Activated RNA polymerase II transcriptional coactivator p15 (Sub1) in Mus musculus (entries 1 to 235 of 471)

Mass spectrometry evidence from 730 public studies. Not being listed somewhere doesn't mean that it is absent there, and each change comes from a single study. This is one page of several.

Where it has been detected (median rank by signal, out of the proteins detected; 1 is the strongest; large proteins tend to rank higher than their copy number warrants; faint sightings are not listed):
- splenic marginal zone B cells | rank 27 of 4900 (1 study)
- marginal zone B cells | rank 27 of 4900 (1 study)
- natural killer cells | rank 57 of 4600 (2 studies, 37 to 77)
- forebrain excitatory neurons | rank 66 of 4700 (1 study)
- lymph node T cells | rank 110 of 7000 (1 study)
- CD4+ T cells | rank 160 of 6100 (9 studies, middle half 93 to 240)
- activated T cells | rank 100 of 2300 (1 study)
- spleen T cells | rank 130 of 3300 (1 study)
- T cells | rank 180 of 5100 (4 studies, 89 to 990)
- thymus | rank 220 of 7800 (3 studies, 140 to 560)
- naive CD8+ T cells | rank 180 of 4700 (2 studies, 160 to 210)
- peritoneal exudate cells | rank 180 of 4700 (1 study)
- spinal cord macrophages | rank 250 of 8400 (1 study)
- activated B cells | rank 260 of 7800 (2 studies, 250 to 270)
- dentate gyrus granule cell layer | rank 180 of 3700 (1 study)
- hematopoietic progenitor cells | rank 240 of 6600 (1 study)
- pluripotent stem cells | rank 250 of 7000 (1 study)
- CD8+ T cells | rank 240 of 6100 (14 studies, middle half 140 to 300)
- mast cells | rank 250 of 6600 (1 study)
- fetal liver HSPCs | rank 190 of 3800 (1 study)
- rod photoreceptors | rank 100 of 1100 (1 study)
- CGR8 cells | rank 250 of 6000 (1 study)
- cultured microglia | rank 270 of 7000 (1 study)
- B cells | rank 260 of 6000 (3 studies, 240 to 480)
- spermatocytes | rank 290 of 7000 (1 study)
- T-cell blasts | rank 230 of 4100 (1 study)
- peritoneal macrophages | rank 290 of 6800 (1 study)
- cortical GFP-negative cells | rank 230 of 3900 (2 studies, 160 to 300)
- round spermatids | rank 290 of 6100 (2 studies, 260 to 320)
- cytotoxic T cells | rank 300 of 6600 (5 studies, 210 to 440)
- microglia | rank 280 of 5600 (10 studies, middle half 190 to 530)
- spleen B cells | rank 290 of 5900 (2 studies, 100 to 480)
- spleen | rank 300 of 6100 (13 studies, middle half 200 to 640)
- hippocampal CA pyramidal cell layer | rank 260 of 3800 (1 study)
- inhibitory forebrain neurons | rank 270 of 3800 (1 study)
- NSC-34 cells | rank 350 of 6300 (1 study)
- cancer-associated fibroblasts | rank 330 of 5500 (1 study)
- small intestine | rank 340 of 6000 (2 studies, 290 to 400)
- midbrain | rank 330 of 5100 (1 study)
- blood myeloid cells | rank 370 of 6000 (1 study)
- small cell lung cancer cells | rank 360 of 5700 (1 study)
- Hepa 1-6 cells | rank 380 of 6100 (2 studies, 190 to 570)
- pre-B cells | rank 270 of 3000 (2 studies, 18 to 520)
- oocytes and preimplantation embryos | rank 250 of 2600 (1 study)
- splenic red pulp macrophages | rank 390 of 6400 (1 study)
- pancreatic cancer organoids | rank 350 of 5100 (1 study)
- cecal submucosal edema | rank 220 of 2100 (1 study)
- peritoneal mast cells | rank 350 of 4700 (1 study)
- leukemia stem cells | rank 410 of 6100 (2 studies, 320 to 510)
- kidney glomerulus | rank 500 of 8800 (1 study)
- lineage-negative bone marrow cells | rank 340 of 4000 (1 study)
- blood progenitor cells | rank 500 of 8300 (1 study)
- embryonic stem cells | rank 400 of 4900 (26 studies, middle half 340 to 700)
- glomerulus | rank 380 of 4200 (5 studies, 200 to 1600)
- Neuro-2a cells | rank 440 of 5200 (4 studies, 320 to 770)
- Th17 cells | rank 420 of 4600 (2 studies, 380 to 470)
- posterior presomitic mesoderm | rank 550 of 7400 (1 study)
- full-grown oocytes | rank 310 of 2200 (1 study)
- γδT17 cells | rank 520 of 6100 (1 study)
- cardiac outflow tract | rank 530 of 6200 (1 study)
- bone marrow | rank 450 of 4400 (4 studies, 310 to 870)
- Hoxb8-FL cells | rank 350 of 2600 (1 study)
- cortical neurons (Mus musculus with West Nile virus) | rank 490 of 4800 (1 study)
- E0771 cells | rank 550 of 6000 (1 study)
- Hoxb8-derived neutrophils | rank 440 of 3900 (1 study)
- C2C12 cells | rank 550 of 6100 (2 studies, 540 to 570)
- spermatogonia | rank 550 of 5900 (2 studies, 500 to 600)
- mammary tumor cells | rank 370 of 2800 (2 studies, 170 to 580)
- neural retina | rank 570 of 6200 (2 studies, 490 to 640)
- pancreatic cancer cells | rank 600 of 7100 (1 study)
- preMegE bone marrow progenitors | rank 470 of 4200 (1 study)
- Paneth cells | rank 490 of 4600 (1 study)
- Paneth cells (Mus musculus with Salmonella enterica) | rank 490 of 4600 (1 study)
- BV-2 cells | rank 570 of 6100 (4 studies, 250 to 890)
- neuroblastoma tumor | rank 670 of 8200 (2 studies, 400 to 930)
- testis | rank 550 of 5500 (8 studies, middle half 410 to 1100)
- 1-cell embryo | rank 340 of 2000 (2 studies, 260 to 410)
- lung adenocarcinoma cells | rank 560 of 5500 (1 study)
- embryonic cerebral cortex | rank 590 of 6200 (2 studies, 580 to 600)
- bone marrow stromal cells | rank 210 of 800 (1 study)
- pancreatic islets | rank 570 of 5500 (7 studies, 320 to 2500)
- neural stem cells | rank 460 of 3600 (4 studies, 280 to 1300)
- large intestine | rank 670 of 7300 (1 study)
- tail tendon | rank 380 of 2300 (1 study)
- gonadal white adipocytes | rank 700 of 7600 (1 study)
- retina | rank 450 of 3100 (15 studies, middle half 270 to 740)
- somites | rank 710 of 7500 (1 study)
- splenic CD4+ T cells | rank 340 of 1700 (1 study)
- anterior presomitic mesoderm | rank 720 of 7500 (1 study)
- tenocytes | rank 650 of 6200 (1 study)
- preCFU-E bone marrow progenitors | rank 560 of 4400 (1 study)
- paw skin | rank 710 of 6900 (2 studies, 510 to 910)
- 2-cell embryo | rank 370 of 1800 (2 studies, 360 to 380)
- Hoxb8 progenitor cells | rank 590 of 4800 (1 study)
- sublingual gland | rank 540 of 3900 (1 study)
- morula | rank 430 of 2400 (4 studies, 150 to 900)
- 4-cell embryo | rank 360 of 1700 (4 studies, 310 to 800)
- activated splenocytes | rank 630 of 5000 (1 study)
- 8-cell embryo | rank 390 of 1900 (4 studies, 330 to 970)
- jejunum | rank 680 of 5400 (3 studies, 170 to 740)
- immortalized bone marrow-derived macrophages | rank 580 of 3900 (4 studies, 340 to 1000)
- neocortex | rank 670 of 5100 (1 study)
- forepaw | rank 550 of 3500 (1 study)
- lens | rank 520 of 3100 (2 studies, 430 to 610)
- IMG microglial cells | rank 830 of 7700 (2 studies, 770 to 890)
- cortical neurons | rank 690 of 5200 (8 studies, middle half 380 to 800)
- lung neutrophils | rank 610 of 4000 (2 studies, 200 to 1000)
- hematopoietic stem cells | rank 380 of 1500 (3 studies, 330 to 530)
- bone marrow neutrophils | rank 610 of 4000 (3 studies, 220 to 630)
- cone photoreceptors | rank 320 of 1100 (1 study)
- intestinal dendritic cells | rank 230 of 580 (1 study)
- Hoxb8-derived macrophages | rank 700 of 5100 (2 studies, 600 to 800)
- bone marrow inflammatory monocytes | rank 800 of 6700 (1 study)
- muscle stem cells | rank 760 of 5900 (2 studies, 500 to 1000)
- macrophages | rank 740 of 5500 (2 studies, 720 to 760)
- liver-recruited macrophages | rank 680 of 4600 (1 study)
- bone marrow monocytes | rank 640 of 4100 (1 study)
- NCU10K cells | rank 610 of 3600 (1 study)
- metaphase II oocytes | rank 410 of 1600 (1 study)
- pancreatic epithelial cells | rank 750 of 5400 (1 study)
- cortical cultures | rank 530 of 2700 (2 studies, 80 to 990)
- gastruloids | rank 750 of 5000 (1 study)
- gonadal adipose tissue | rank 850 of 6400 (1 study)
- intestine | rank 830 of 6000 (4 studies, 600 to 2200)
- Th2 cells | rank 900 of 7200 (2 studies, 600 to 1200)
- skin fibroblasts | rank 780 of 5400 (1 study)
- embryo | rank 810 of 5400 (2 studies, 790 to 820)
- bEnd.3 cells | rank 800 of 5300 (2 studies, 520 to 1100)
- ovary | rank 920 of 6900 (2 studies, 670 to 1200)
- prostate | rank 620 of 3100 (2 studies, 540 to 690)
- J774A.1 cells | rank 860 of 5900 (1 study)
- oocytes | rank 670 of 3600 (5 studies, 310 to 1300)
- RAW264.7 cells | rank 790 of 4900 (5 studies, 490 to 1100)
- stomach | rank 990 of 7700 (3 studies, 760 to 2400)
- cerebellum | rank 840 of 5500 (9 studies, middle half 790 to 1100)
- naive CD4+ T cells | rank 550 of 2300 (2 studies, 250 to 850)
- BMA3.1A7 cells | rank 860 of 5500 (1 study)
- subcutaneous white adipose tissue | rank 920 of 6100 (3 studies, 810 to 2500)
- femur | rank 930 of 6200 (1 study)
- MII oocytes | rank 850 of 5200 (3 studies, 360 to 1700)
- LLC cells | rank 880 of 5500 (1 study)
- pelvis | rank 940 of 6100 (1 study)
- B16 cells | rank 900 of 5600 (1 study)
- NIH-3T3 cells | rank 810 of 4600 (8 studies, middle half 540 to 1200)
- C2C12 myotubes | rank 740 of 3800 (3 studies, 640 to 2400)
- germinal vesicle oocytes | rank 760 of 3800 (2 studies, 440 to 1100)
- blastocyst | rank 820 of 4200 (5 studies, 270 to 1400)
- spinal cord stem cell cultures | rank 890 of 4900 (1 study)
- spinal cord neural stem cells | rank 940 of 5400 (1 study)
- adipose tissue | rank 1000 of 6500 (1 study)
- embryo head | rank 1100 of 7400 (1 study)
- Ba/F3 cells | rank 940 of 4900 (3 studies, 910 to 1000)
- lung | rank 1000 of 5700 (19 studies, middle half 740 to 1300)
- granulosa cells | rank 760 of 3200 (1 study)
- head | rank 1000 of 5800 (1 study)
- frontal cortex | rank 880 of 4200 (3 studies, 840 to 1400)
- preosteoclasts | rank 1000 of 5600 (1 study)
- olfactory bulb | rank 940 of 4800 (2 studies, 860 to 1000)
- trachea | rank 490 of 1300 (1 study)
- circle of Willis | rank 870 of 4000 (1 study)
- intestinal organoids | rank 950 of 4600 (3 studies, 910 to 1400)
- brainstem | rank 1000 of 5000 (2 studies, 840 to 1200)
- retinal progenitor cells | rank 980 of 4700 (1 study)
- late 2-cell embryo | rank 1100 of 5200 (2 studies, 830 to 1300)
- N9 microglia | rank 1200 of 6300 (1 study)
- cortical thymic epithelial cells | rank 790 of 2900 (1 study)
- embryonic fibroblasts | rank 1000 of 5000 (25 studies, middle half 690 to 1500)
- MH22a cells | rank 1200 of 6300 (1 study)
- MutuDC cells | rank 1200 of 6400 (1 study)
- astrocytes | rank 1200 of 6200 (1 study)
- alveolar macrophages | rank 950 of 4000 (1 study)
- bone marrow-derived dendritic cells | rank 830 of 2900 (2 studies, 810 to 840)
- primary neurons | rank 1500 of 9200 (1 study)
- LM3 cells | rank 1200 of 5800 (1 study)
- visceral adipose tissue | rank 1300 of 6300 (2 studies, 600 to 1900)
- MIN6 cells | rank 1200 of 5600 (2 studies, 1100 to 1300)
- pancreas | rank 1400 of 7400 (2 studies, 1300 to 1500)
- submandibular gland | rank 1000 of 3900 (1 study)
- glomerular endothelial cells | rank 1000 of 4000 (1 study)
- lung tumor | rank 1100 of 5000 (2 studies, 1100 to 1200)
- small intestine epithelium | rank 1100 of 4200 (2 studies, 750 to 1400)
- bone marrow-derived dendritic cells (Mus musculus with Murine coronavirus) | rank 820 of 2600 (1 study)
- forearm bone | rank 1300 of 6400 (1 study)
- skin | rank 840 of 2600 (4 studies, 720 to 1000)
- late 1-cell embryo | rank 1200 of 5200 (2 studies, 830 to 1600)
- immortalized macrophages | rank 970 of 3400 (2 studies, 520 to 1400)
- LSK hematopoietic stem and progenitor cells | rank 640 of 1500 (1 study)
- striatum | rank 1200 of 5400 (8 studies, middle half 810 to 1400)
- bone marrow-derived macrophages | rank 1300 of 6100 (9 studies, middle half 840 to 1400)
- motor cortex | rank 770 of 2100 (1 study)
- neural progenitor cells | rank 1200 of 4600 (2 studies, 980 to 1300)
- kidney tubules | rank 1300 of 6100 (2 studies, 1200 to 1500)
- kidney | rank 1300 of 5500 (22 studies, middle half 1000 to 2200)
- bone marrow pro/pre-B cells | rank 1100 of 4200 (1 study)
- cortex | rank 1000 of 3400 (4 studies, 570 to 1300)
- dorsal root ganglion | rank 1500 of 7900 (3 studies, 920 to 2100)
- CLU177 cells | rank 1100 of 4100 (1 study)
- mesangial cells | rank 1000 of 3500 (1 study)
- ileum | rank 1100 of 3800 (2 studies, 250 to 1900)
- 3T3-L1 adipocytes | rank 960 of 3000 (1 study)
- calvarial osteoblasts | rank 1200 of 4800 (1 study)
- nucleus pulposus | rank 1200 of 4300 (1 study)
- AML12 cells | rank 1100 of 4100 (3 studies, 670 to 1400)
- brain | rank 1300 of 5000 (42 studies, middle half 830 to 1600)
- type II pneumocytes | rank 720 of 1600 (1 study)
- cerebral cortex | rank 1300 of 5000 (13 studies, middle half 840 to 1600)
- MEF cells | rank 1300 of 5100 (1 study)
- MPC3 cells | rank 910 of 2500 (1 study)
- induced regulatory T cells | rank 1100 of 3800 (1 study)
- lung tumor-derived cells | rank 780 of 1800 (1 study)
- blood basophils | rank 1100 of 3700 (1 study)
- hypothalamus | rank 1400 of 6300 (5 studies, 1200 to 1800)
- AML cells | rank 1400 of 5600 (1 study)
- colon | rank 1100 of 3700 (10 studies, middle half 760 to 1200)
- epididymal white adipose tissue | rank 1300 of 4800 (5 studies, 600 to 1400)
- intestinal epithelial cells | rank 1600 of 7300 (1 study)
- intestinal crypts | rank 1200 of 4100 (1 study)
- podocytes | rank 1400 of 5500 (2 studies, 1100 to 1600)
- colon epithelial cells | rank 1400 of 5800 (4 studies, 920 to 3300)
- alveolar type 2 cells | rank 1200 of 3700 (1 study)
- cortical astrocytes | rank 1200 of 3900 (2 studies, 780 to 1600)
- iKras PDAC cells | rank 1400 of 5100 (1 study)
- B16-F10 cells | rank 1700 of 7400 (1 study)
- skeletal muscle | rank 1200 of 3700 (10 studies, middle half 1000 to 1500)
- cortical cultures (Mus musculus with Human alphaherpesvirus 1) | rank 1200 of 4100 (1 study)
- back skin dermis | rank 840 of 1900 (1 study)
- subcutaneous adipose tissue | rank 1500 of 6200 (2 studies, 770 to 2300)
- prefrontal cortex | rank 1500 of 5600 (4 studies, 1200 to 3200)
- back skin | rank 1200 of 3600 (1 study)
- brown adipose tissue | rank 1400 of 4700 (8 studies, middle half 1200 to 1400)
- muscle | rank 1200 of 3500 (1 study)
- calvaria | rank 1400 of 4600 (1 study)
- spinal cord | rank 1200 of 3400 (4 studies, 790 to 2500)
- glomeruli | rank 2000 of 9700 (1 study)
- colonic mucus | rank 800 of 1500 (1 study)